Mus musculus Pak1 (Serine/threonine-protein kinase PAK 1)

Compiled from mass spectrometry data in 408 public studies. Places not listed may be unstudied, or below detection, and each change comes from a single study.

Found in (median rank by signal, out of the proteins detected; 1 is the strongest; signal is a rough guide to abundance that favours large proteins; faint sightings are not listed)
* midbrain — no. 140 of 5100 (1 study)
* hippocampal CA pyramidal cell layer — no. 180 of 3800 (1 study)
* dentate gyrus granule cell layer — no. 220 of 3700 (1 study)
* muscle satellite cells — no. 280 of 2700 (1 study)
* cortex — no. 330 of 3400 (4 studies, 110 to 400)
* corpus callosum — no. 450 of 5100 (2 studies, 310 to 580)
* muscle stem cells — no. 540 of 6900 (1 study)
* mini-oocytes — no. 510 of 6000 (1 study)
* ventral tegmental area — no. 380 of 3200 (1 study)
* cerebral cortex — no. 450 of 4400 (16 studies, middle half 390 to 990)
* striatum — no. 480 of 4700 (11 studies, middle half 440 to 590)
* brain — no. 500 of 4400 (45 studies, middle half 420 to 630)
* frontal cortex — no. 490 of 4200 (3 studies, 420 to 500)
* hypothalamus — no. 500 of 3900 (9 studies, middle half 460 to 640)
* thalamus — no. 600 of 5200 (2 studies, 520 to 670)
* motor cortex — no. 390 of 2100 (1 study)
* hippocampus — no. 580 of 4100 (48 studies, middle half 450 to 720)
* dentate gyrus — no. 620 of 4700 (1 study)
* medial prefrontal cortex — no. 470 of 2400 (1 study)
* ML-1 cells — no. 820 of 7000 (1 study)
* brain interstitial fluid — no. 230 of 510 (1 study)
* full-grown oocytes — no. 570 of 3200 (2 studies, 540 to 610)
* cerebellum — no. 610 of 3500 (12 studies, middle half 480 to 650)
* prefrontal cortex — no. 800 of 5600 (4 studies, 410 to 1200)
* olfactory bulb — no. 650 of 3600 (3 studies, 590 to 660)
* Purkinje cells — no. 560 of 2600 (1 study)
* nucleus accumbens — no. 450 of 1700 (4 studies, 320 to 650)
* brainstem — no. 780 of 5000 (2 studies, 780 to 790)
* C2C12 cells — no. 910 of 6100 (2 studies, 560 to 1300)
* renal proximal tubule cells — no. 580 of 2000 (1 study)
* spinal cord — no. 740 of 3300 (6 studies, 410 to 950)
* embryonic cerebral cortex — no. 1000 of 6200 (2 studies, 830 to 1200)
* 1-cell embryo — no. 660 of 2500 (1 study)
* cortical neurons — no. 960 of 5200 (8 studies, middle half 820 to 1400)
* medial forebrain bundle — no. 540 of 1500 (1 study)
* caudate putamen — no. 560 of 1500 (1 study)
* 2-cell embryo — no. 700 of 2200 (1 study)
* inhibitory forebrain neurons — no. 920 of 3800 (1 study)
* lung tumor — no. 1000 of 4400 (1 study)
* ventral mesencephalon — no. 580 of 1500 (1 study)
* forebrain — no. 1000 of 4700 (2 studies, 220 to 1900)
* lung adenocarcinoma cells — no. 1200 of 5500 (1 study)
* Hoxb8-derived neutrophils — no. 990 of 3900 (1 study)
* primary myoblasts — no. 1100 of 5000 (2 studies, 800 to 1400)
* oocytes — no. 950 of 3600 (5 studies, 250 to 3000)
* suprachiasmatic nucleus — no. 620 of 1500 (1 study)
* cortical neurons (Mus musculus with West Nile virus) — no. 1200 of 4800 (1 study)
* Th17 cells — no. 1000 of 3100 (1 study)
* C2C12 myoblasts — no. 750 of 1700 (1 study)
* kidney glomerulus — no. 1700 of 8800 (1 study)
* spermatocytes — no. 1600 of 7000 (1 study)
* neocortex — no. 1400 of 5100 (1 study)
* lung fibroblasts — no. 1600 of 7100 (1 study)
* 4-cell embryo — no. 1200 of 3600 (2 studies, 660 to 1700)
* small intestine — no. 1500 of 6000 (2 studies, 1000 to 2100)
* neuroblastoma tumor — no. 1800 of 8200 (2 studies, 900 to 2700)
* circle of Willis — no. 1300 of 4000 (1 study)
* retinal progenitor cells — no. 1400 of 4700 (1 study)
* sciatic nerve — no. 1600 of 5800 (2 studies, 1100 to 2000)
* intestine — no. 1800 of 7600 (3 studies, 1700 to 2300)
* T cells — no. 830 of 1600 (1 study)
* glomeruli — no. 2000 of 9700 (1 study)
* MutuDC cells — no. 1700 of 6400 (1 study)
* late 2-cell embryo — no. 1500 of 5200 (2 studies, 1400 to 1600)
* pericytes — no. 1500 of 5000 (1 study)
* primary neurons — no. 2000 of 9200 (1 study)
* cultured hippocampal neurons — no. 1400 of 4400 (1 study)
* neural stem cells — no. 1700 of 6200 (2 studies, 1600 to 1800)
* 8-cell embryo — no. 1400 of 3900 (2 studies, 810 to 1900)
* cortical astrocytes — no. 1800 of 6500 (1 study)
* forebrain excitatory neurons — no. 1600 of 4700 (1 study)
* colon — no. 2100 of 8200 (4 studies, 1500 to 2900)
* colonic mucus — no. 900 of 1500 (1 study)
* large intestine — no. 2000 of 7300 (1 study)
* RAW264.7 cells — no. 1700 of 5100 (4 studies, 1100 to 2700)
* pancreatic cancer organoids — no. 1700 of 5100 (1 study)
* morula — no. 1600 of 4300 (2 studies, 1000 to 2100)
* colon epithelial cells — no. 1800 of 5800 (4 studies, 1200 to 2400)
* splenic red pulp macrophages — no. 1900 of 6400 (1 study)
* posterior presomitic mesoderm — no. 2100 of 7400 (1 study)
* embryo head — no. 2100 of 7400 (1 study)
* glomerulus — no. 1800 of 5100 (4 studies, 1100 to 2400)
* mixed forebrain culture — no. 1500 of 3300 (1 study)
* late 1-cell embryo — no. 1900 of 5200 (2 studies, 1800 to 1900)
* BV-2 cells — no. 2000 of 6100 (2 studies, 1400 to 2600)
* thoracic aorta — no. 2300 of 7900 (1 study)
* pancreatic cancer cells — no. 2200 of 7100 (1 study)
* embryo — no. 2000 of 5400 (2 studies, 1700 to 2200)
* Hoxb8-derived macrophages — no. 1900 of 5100 (2 studies, 1000 to 2800)
* MII oocytes — no. 1900 of 5200 (3 studies, 660 to 2000)
* cortical cultures — no. 1400 of 2700 (2 studies, 620 to 2100)
* immortalized bone marrow-derived macrophages — no. 1700 of 3900 (2 studies, 1100 to 2300)
* hippocampal neurons — no. 2400 of 8000 (1 study)
* NSC-34 cells — no. 2200 of 6300 (1 study)
* iKras PDAC cells — no. 2000 of 5100 (1 study)
* intestinal epithelial cells — no. 2400 of 7300 (1 study)
* neural retina — no. 2200 of 6200 (2 studies, 1300 to 3100)
* small intestine epithelium — no. 1800 of 4200 (2 studies, 1600 to 2000)
* head — no. 2100 of 5800 (1 study)
* C2C12 myotubes — no. 1700 of 3700 (4 studies, 900 to 2700)
* NIH-3T3 cells — no. 2000 of 4900 (7 studies, 800 to 2600)
* somites — no. 2500 of 7500 (1 study)
* Paneth cells — no. 2000 of 4600 (1 study)
* anterior presomitic mesoderm — no. 2500 of 7500 (1 study)
* oocytes and preimplantation embryos — no. 1500 of 2600 (1 study)
* blood progenitor cells — no. 2700 of 8300 (1 study)
* podocytes — no. 2200 of 5500 (2 studies, 910 to 3500)
* Paneth cells (Mus musculus with Salmonella enterica) — no. 2000 of 4600 (1 study)
* skeletal muscle — no. 2200 of 5600 (4 studies, 1600 to 3300)
* cortico-hippocampal neurons — no. 1900 of 3800 (1 study)
* abscess interface (Mus musculus with Staphylococcus aureus) — no. 1400 of 2200 (1 study)
* jejunum — no. 2300 of 5400 (3 studies, 2100 to 3300)
* GT1-7 cells — no. 1900 of 3700 (1 study)
* small cell lung cancer cells — no. 2400 of 5700 (1 study)
* microglia — no. 2500 of 6300 (7 studies, 570 to 4600)
* embryonic fibroblasts — no. 2500 of 6000 (16 studies, middle half 2000 to 2800)
* kidney — no. 2500 of 6300 (14 studies, middle half 2100 to 3000)
* NCU10K cells — no. 2000 of 3600 (1 study)
* colon epithelium (Mus musculus with Citrobacter rodentium) — no. 2700 of 6300 (1 study)
* ileum — no. 2600 of 6100 (1 study)
* intestinal organoids — no. 2500 of 5300 (2 studies, 2400 to 2600)
* MPC3 cells — no. 1700 of 2500 (1 study)
* astrocytes — no. 2800 of 6800 (2 studies, 2000 to 3700)
* tenocytes — no. 2700 of 6200 (1 study)
* lung neutrophils — no. 2200 of 4200 (1 study)
* spleen — no. 3000 of 7800 (8 studies, middle half 2700 to 3700)
* calvarial osteoblasts — no. 2400 of 4800 (1 study)
* hepatoma cells — no. 3200 of 8600 (1 study)
* cortical cultures (Mus musculus with Human alphaherpesvirus 1) — no. 2300 of 4100 (1 study)
* bone marrow neutrophils — no. 2200 of 4000 (3 studies, 2200 to 2600)
* spermatogonia — no. 2700 of 5900 (2 studies, 2200 to 3200)
* distal colon — no. 2700 of 6000 (1 study)
* LM3 cells — no. 2700 of 5800 (1 study)
* mammary tumor cells — no. 1900 of 2700 (1 study)
* testis — no. 3300 of 8500 (4 studies, 2000 to 4800)
* cultured microglia — no. 3000 of 7000 (1 study)
* Hoxb8 progenitor cells — no. 2500 of 4800 (1 study)
* proximal colon — no. 2800 of 5900 (1 study)
* pancreatic islets — no. 3400 of 8500 (2 studies, 1700 to 5100)
* cecum — no. 2400 of 4200 (1 study)
* bone marrow — no. 2900 of 6200 (3 studies, 1700 to 5500)
* MEF cells — no. 2700 of 5100 (1 study)
* embryonic stem cells — no. 2900 of 5600 (13 studies, middle half 2300 to 3500)
* Pfa1 cells — no. 2500 of 4100 (1 study)
* bone marrow-derived macrophages — no. 3100 of 6300 (6 studies, 1400 to 4800)
* thymus — no. 3500 of 7900 (2 studies, 1400 to 5600)
* retina — no. 3200 of 6700 (4 studies, 2800 to 3500)
* colon (Mus musculus with Citrobacter rodentium) — no. 2800 of 4700 (1 study)
* fibroblasts — no. 3300 of 6400 (2 studies, 3000 to 3600)
* CLU177 cells — no. 2700 of 4100 (1 study)
* gastric epithelial cells — no. 2800 of 4400 (1 study)
* liver — no. 3700 of 7200 (5 studies, 3000 to 4000)
* stomach — no. 3900 of 7700 (3 studies, 3100 to 4500)
* intestinal crypts — no. 2800 of 4100 (1 study)
* N9 microglia — no. 3600 of 6300 (1 study)
* spinal cord macrophages — no. 4100 of 8400 (1 study)
* heart — no. 3100 of 4800 (1 study)
* BMA3.1A7 cells — no. 3300 of 5500 (1 study)
* ovary — no. 4000 of 7900 (1 study)
* kidney tubules — no. 3600 of 6100 (2 studies, 3100 to 4100)
* Hepa 1-6 cells — no. 3600 of 6100 (2 studies, 2900 to 4400)
* gastruloids — no. 3500 of 5000 (1 study)
* bEnd.3 cells — no. 3600 of 5600 (1 study)
* blood myeloid cells — no. 4000 of 6000 (1 study)
* pluripotent stem cells — no. 4300 of 7000 (1 study)
* lung — no. 4900 of 8800 (4 studies, 3900 to 5400)
* gonadal white adipocytes — no. 4700 of 7600 (1 study)
* MIN6 cells — no. 5000 of 8300 (1 study)
* IMG microglial cells — no. 4800 of 7700 (2 studies, 4800 to 4900)
* peritoneal macrophages — no. 4800 of 6800 (1 study)
* hippocampal graft (Homo sapiens with Mus musculus) — no. 5200 of 7600 (1 study)

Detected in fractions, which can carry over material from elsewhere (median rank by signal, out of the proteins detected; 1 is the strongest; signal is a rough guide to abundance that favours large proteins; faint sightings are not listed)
* brain, synaptoneurosomes — no. 260 of 4300 (1 study)
* cerebral cortex, cytosol — no. 380 of 8200 (1 study)
* hippocampus, cytosol — no. 470 of 7800 (1 study)
* cerebral cortex, synaptoneurosomes — no. 520 of 5500 (2 studies, 410 to 630)
* cerebral cortex, synaptosomes — no. 580 of 6400 (2 studies)
* brain, synaptic vesicles — no. 440 of 3100 (1 study)
* inferior colliculus, synaptosome-enriched P2 fraction — no. 610 of 4700 (1 study)
* hippocampus, synaptosomes — no. 640 of 5000 (3 studies, 610 to 920)
* synaptosomes — no. 450 of 2300 (2 studies, 430 to 470)
* C2C12 cells, cytoplasm — no. 870 of 6900 (1 study)
* brain, mitochondria — no. 570 of 2700 (2 studies, 510 to 620)
* frontal cortex, synaptosomes — no. 590 of 2800 (1 study)
* striatum synaptosomes, synaptosomes — no. 620 of 2500 (1 study)
* hepatic stellate cells, cytosol — no. 690 of 3100 (1 study)
* brain, membranes — no. 590 of 2300 (2 studies, 240 to 940)
* cortical neuron neurites, neurites — no. 860 of 4500 (1 study)
* striatum, synaptosomes — no. 1200 of 7800 (1 study)
* brain, extracellular vesicles — no. 770 of 2900 (2 studies, 510 to 1000)
* bone marrow neutrophils, neutrophil extracellular traps — no. 1200 of 4600 (1 study)
* small intestinal epithelial cells, cytosol — no. 1300 of 4900 (1 study)
* mesothelial cells, cytosol — no. 1300 of 4200 (1 study)
* cortical neuron soma, soma — no. 1600 of 5800 (1 study)
* bone marrow, cytoplasm — no. 2100 of 7300 (1 study)

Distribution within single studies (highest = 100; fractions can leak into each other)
* podocytes 100
* brain 100, kidney 21, liver 7
* 4-cell embryo 100, late 2-cell embryo 92, late 1-cell embryo 88, MII oocytes 84, down to blastocyst 36
* cultured microglia 100, microglia 67, BV-2 cells 9
* brain 100, kidney 20, liver 13
* brain 100, small intestine 29, large intestine 17, kidney 16, down to gonadal adipose tissue 2
* fractions of neural stem cells: cytosol 100, whole 70, nucleus 23

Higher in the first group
* brain of C57BL/6J mice; 4 weeks vs 1 week of age: 2-fold (n=9)
* EpCAM+ colonic epithelial cells sorted from distal colon of C57BL/6 mice; C. rodentium-attached vs non-attached cells, wild-type infection at 6 dpi: 1.4-fold (n=3)
* immortalized mouse embryonic fibroblasts; Lonp1 siRNA knockdown vs non-targeting siRNA, both in Clpp knockout cells: quantified only in CLPP KO + LONP1 KD (n=3)
* mouse embryonic stem cells (E14TG2a) differentiated towards epiblast-like cells; 24 h of epiblast-like cell induction vs untreated: 2.6-fold (n=4)
* mouse embryonic stem cells (E14TG2a) differentiated towards epiblast-like cells; 48 h of epiblast-like cell induction vs untreated: 3-fold (n=4)
* mouse embryonic stem cells (E14TG2a) differentiated towards epiblast-like cells; 72 h of epiblast-like cell induction vs untreated: 2.6-fold (n=4)
* mouse E14Tg2a embryonic stem cells; CHIR99021 only (PD0325901 withdrawn) for 1 day vs 2iL: 2.4-fold (n=3)
* female 1.8 XX mouse embryonic stem cells; XO vs XX wild type: 2.5-fold (n=6)
* female 1.8 XX mouse embryonic stem cells; Klhl13 and Dusp9 heterozygous deletion vs XX wild type: 1.5-fold (n=6)
* mouse embryonic stem cell-derived gastruloids; 48 h vs 0 h: 2.1-fold (n=3)
* mouse embryonic stem cell-derived gastruloids; 72 h vs 0 h: 2-fold (n=3)
* mouse embryonic stem cell-derived gastruloids; 96 h vs 0 h: 2-fold (n=3)
* mouse embryonic stem cell-derived gastruloids; 120 h vs 0 h: 1.6-fold (n=3)
* neutrophils differentiated from mouse Hoxb8 cells for 4 days vs mouse Hoxb8 cell-derived progenitors, before differentiation; day 4 neutrophils vs day 0 progenitors, control cells: 4-fold (n=3)
* Lin-negative leukemia stem cells sorted from spleens of leukemic mice; Slc6a6 (TauT) knockout vs wild type: 2-fold (n=5)
* liver of mice; CDAHFD vs regular chow: 2-fold (n=6)
* cytoplasmic fraction of livers from 3-month-old C57BL/6 mice; hepatocyte-specific Atg7 knockout vs control: 4.2-fold
* cytoplasmic fraction of livers from 3-month-old C57BL/6 mice; hepatocyte Atg7 knockout with p62 S351A vs control: 3.5-fold
* distant normal liver tissue of mice with hepatocellular carcinoma; HCC recurrence vs no recurrence: 9.4-fold (n=7)
* mouse embryonic fibroblast (MEF) cells; osmotic stress (sucrose 450 mosm/L, 24 h) vs control medium, both Bpgm knockdown: 1.6-fold (n=5)
* oocytes isolated from mouse ovaries; postnatal day 5 vs day 2: 1.6-fold (n=6)
* pancreas of mice; cerulein-induced acute pancreatitis vs sham: 1.9-fold (n=6)
* right ventricle of mice; Pkp2 conditional knockout vs control: 1.4-fold (n=5)
* sorted male germ cells from mouse testis; round spermatids vs late diplotene spermatocytes: 7.6-fold (n=3)
* spleen of C57BL/6J mice; 4 weeks vs 1 week of age: 1.8-fold (n=10)

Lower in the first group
* blastocysts from C57BL/6J female x PWK/PhJ male mice, cultured in vitro from 8-cell embryos vs full-grown oocytes of C57BL/6J female mice; blastocyst vs full-grown oocyte: 37-fold (n=2)
* immortalized mouse embryonic fibroblasts; Clpp knockout vs control, both with non-targeting siRNA: quantified only in control (n=3)
* immortalized mouse embryonic fibroblasts; Clpp knockout plus Lonp1 knockdown vs control: 2-fold (n=3)
* immortalized bone-marrow-derived macrophages from mice; Pam3CSK4 (100 ng/mL, 6 h) vs untreated: 4.3-fold (n=3)
* immortalized bone-marrow-derived macrophages from mice; extracellular Kdo2-lipid A (1 ng/mL, 24 h) vs untreated: 3.7-fold (n=3)
* isolated glomeruli of mice; anti-THSD7A IgG vs control IgG, in wild-type mice: 1.5-fold (n=7)
* cytoplasmic fraction of livers from 3-month-old C57BL/6 mice; p62 T352A knock-in vs p62 wild type, both with hepatocyte Atg7 knockout: 3.3-fold
* MutuDC dendritic cell line from mouse; CpG vs mock: 1.5-fold (n=3)
* neural stem cells differentiated in culture from mouse E14 embryonic stem cells; Mettl9 knockout vs wild type: 1.7-fold (n=3)
* mouse NIH-3T3 fibroblasts; valinomycin vs vehicle: 1.5-fold (n=3)
* mouse NIH/3T3 fibroblasts; cycloheximide vs control: 1.5-fold (n=4)
* sorted male germ cells from mouse testis; zygotene vs leptotene spermatocytes: 3.4-fold (n=3)
* sorted male germ cells from mouse testis; early pachytene vs zygotene spermatocytes: 2.9-fold (n=3)
* synaptic membrane fraction from striatum of mice; glutamatergic neuron-specific Fbxo7 knockout vs wild type: 1.6-fold (n=3)

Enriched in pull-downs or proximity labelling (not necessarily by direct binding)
* streptavidin pull-downs of biotinylated proteins from mouse im-PSC-C2 pancreatic fibroblasts; BirA*-GIT1 proximity labelling vs BirA* alone: quantified only in GIT1 bait (n=3)
* streptavidin pull-downs of biotinylated proteins from mouse im-PSC-C2 pancreatic fibroblasts; BirA*-β-Pix proximity labelling vs BirA* control: quantified only in β-Pix bait (n=3)

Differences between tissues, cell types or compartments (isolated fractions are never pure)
* extracellular vesicles from mouse 4T1 breast cancer cells; MoVes vs large EVs: 1.6-fold lower (n=3)
* Mus musculus; isolated brain endothelial cells vs full brain tissue: 180-fold lower (n=4)
* Mus musculus synaptic membranes; cerebellum vs hippocampus, males: 2.8-fold higher (n=4)
* Mus musculus; GFP-positive interneurons vs GFP-negative cells, both sham: 3.1-fold higher (n=6)
* FACS-sorted cells from mouse embryonic stem cell-derived gastruloids; RFP-positive vs reporter-negative cells: 2.3-fold lower (n=3)
* Mus musculus; hippocampus vs cerebral cortex: 1.6-fold lower (n=16)
* Mus musculus; kidney vs brain: 4.9-fold lower (n=2)
* Mus musculus; kidney vs brain: 5.2-fold lower (n=2)
* Mus musculus nuclear extract; kidney vs liver, ZT4: quantified only in Kidney ZT4 (n=3)
* Mus musculus nuclear extract; kidney vs liver, ZT7: quantified only in Kidney ZT7 (n=3)
* Mus musculus nuclear extract; kidney vs liver, ZT10: quantified only in Kidney ZT10 (n=3)
* Mus musculus; liver vs brain: 13-fold lower (n=2)
* Mus musculus; liver vs brain: 7.9-fold lower (n=2)
* Mus musculus nuclear extract; lung vs liver, ZT7: quantified only in Lung ZT7 (n=3)
* mouse neural stem cells; nucleus vs whole cell input: 3-fold lower (n=4)
* mouse neural stem cells; nucleus vs cytosol: 4.4-fold lower (n=4)
* Mus musculus; pDC vs cDC1: 3.6-fold lower (n=4)
* Mus musculus; pDC vs cDC2: 2.8-fold lower (n=4)
* Mus musculus; podocytes vs endothelial cells: quantified only in podocyte (n=5)

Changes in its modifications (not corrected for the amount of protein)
* S115 phosphorylation (O88643): ULK1/ULK2 double knockout mouse embryonic fibroblasts; human ULK1 re-expression vs vector control, both starved in HBSS: 2.1-fold higher (n=5)
* S144 phosphorylation (O88643): mouse 3T3-L1 adipocytes differentiated in culture; TNF vs untreated, both insulin-stimulated: 2.9-fold higher (n=4)
* S155 phosphorylation (O88643): quiescent primary lung fibroblasts from mice, grown to confluence in culture; 450 mOsm/l medium vs 350 mOsm/l control, both at 37 °C: 1.5-fold higher (n=2)
* S155 phosphorylation (O88643): quiescent primary lung fibroblasts from mice, grown to confluence in culture; 32 °C vs 37 °C, both in 350 mOsm/l medium: 1.4-fold higher (n=2)
* S204 phosphorylation (O88643): mouse NIH3T3 cell clones stably expressing human Erk1; day 3 vs day 1 after plating, Erk1 R84H: 8.5-fold lower (n=3)
* S204 phosphorylation (O88643): mouse NIH3T3 cell clones stably expressing human Erk1; day 3 vs day 1 after plating, Erk1 R84S: 2.8-fold lower (n=3)
* S204 phosphorylation (O88643): mouse NIH3T3 cell clones stably expressing human Erk1; BVD-523 vs no inhibitor, wild-type Erk1, day 3: 3.7-fold lower (n=3)
* S204 phosphorylation (O88643): mouse NIH3T3 cell clones stably expressing human Erk1; BVD-523 vs no inhibitor, Erk1 R84S, day 3: 3-fold lower (n=3)
* S220 phosphorylation (O88643): brain (anterior left hemisphere) of mice; P301S (PS19) tauopathy model vs wild type: 1.7-fold higher (n=4)
* S220 phosphorylation (O88643): cultured hippocampal neurons from mouse embryos (DIV21); high KCl (56 mM, 5 min) vs low KCl (5.6 mM, 5 min): 1.4-fold lower (n=4)
* S223 phosphorylation (O88643): brain (anterior left hemisphere) of mice; P301S (PS19) tauopathy model vs wild type: 1.7-fold higher (n=4)
* S223 phosphorylation (O88643): Erk1-knockout, Erk2-null mouse embryonic stem cells expressing analogue-sensitive Erk2 Q103A and inducible cRAF-ErT2; 4OHT induction of cRAF-ErT2 (2 h) vs non-induced, both with DMSO: 1.7-fold higher (n=3)
* S223 phosphorylation (O88643): Erk1-knockout, Erk2-null mouse embryonic stem cells expressing analogue-sensitive Erk2 Q103A and inducible cRAF-ErT2; 1-NM-PP1 vs DMSO pretreatment, both with 4OHT induction: 1.5-fold lower (n=3)
* S223 phosphorylation (O88643): mouse mammary tumour cells with a conditional p38a (Mapk14) allele, SILAC-labelled cultures, phosphopeptide-enriched; p38a deletion (4-hydroxytamoxifen) vs ethanol vehicle: 3.7-fold higher (n=7)
* S223 phosphorylation (O88643): mouse NMuMG mammary epithelial cells stably expressing the indicated construct; Fgfr2 lacking exon 18 vs full-length Fgfr2: 3.6-fold higher (n=4)
* S223 phosphorylation (O88643): mouse NMuMG mammary epithelial cells stably expressing the indicated construct; Fgfr2 lacking exon 18 fused to Bicc1 vs full-length Fgfr2 fused to Bicc1: 2.1-fold higher (n=3)
* S223 phosphorylation (O88643): striatum of mice; low dose SKF vs vehicle: 14-fold higher (n=4)
* T212 phosphorylation (O88643): ULK1/ULK2 double knockout mouse embryonic fibroblasts; HBSS starvation (1 h) vs fed DMEM, in ULK1-re-expressing cells: 2.4-fold lower (n=5)
* T212 phosphorylation (O88643): mouse embryonic stem cells (E14TG2a) differentiated towards epiblast-like cells; 72 h of epiblast-like cell induction vs untreated: 6.3-fold higher (n=4)
* T212 phosphorylation (O88643): mouse NIH3T3 cell clones stably expressing human Erk1; day 3 vs day 1 after plating, wild-type Erk1: 2.5-fold lower (n=3)
* T212 phosphorylation (O88643): mouse NIH3T3 cell clones stably expressing human Erk1; day 3 vs day 1 after plating, Erk1 R84H: 3.1-fold lower (n=3)
* T212 phosphorylation (O88643): mouse NIH3T3 cell clones stably expressing human Erk1; day 3 vs day 1 after plating, Erk1 R84S: 2.4-fold lower (n=3)
* T225 phosphorylation (O88643): mouse 3T3-L1 adipocytes differentiated in culture; insulin (100 nM, 10 min) vs no insulin, in MPQ-treated cells: quantified only in MPQ insulin (n=4)
* T225 phosphorylation (O88643): mouse mammary tumour cells with a conditional p38a (Mapk14) allele, SILAC-labelled cultures, phosphopeptide-enriched; p38a deletion (4-hydroxytamoxifen) vs ethanol vehicle: 3.1-fold higher (n=7)
* T229 phosphorylation (O88643): mouse embryonic stem cells grown in SILAC medium; etoposide (0.5 µM, 4 h) vs untreated: 1.7-fold lower (n=2)
* T230 phosphorylation (O88643): mouse 3T3-L1 adipocytes differentiated in culture; TNF vs untreated, both insulin-stimulated: 8.6-fold higher (n=4)
* T230 phosphorylation (O88643): ULK1/ULK2 double knockout mouse embryonic fibroblasts; HBSS starvation (1 h) vs fed DMEM, in ULK1-re-expressing cells: 1.7-fold higher (n=5)
* T230 phosphorylation (O88643): mouse mammary tumour cells with a conditional p38a (Mapk14) allele, SILAC-labelled cultures, phosphopeptide-enriched; p38a deletion (4-hydroxytamoxifen) vs ethanol vehicle: 1.5-fold lower (n=7)
* Y285 phosphotyrosine (O88643): mouse NMuMG mammary epithelial cells stably expressing the indicated construct; Fgfr2 lacking exon 18 vs full-length Fgfr2: quantified only in Fgfr2-dE18 (n=3)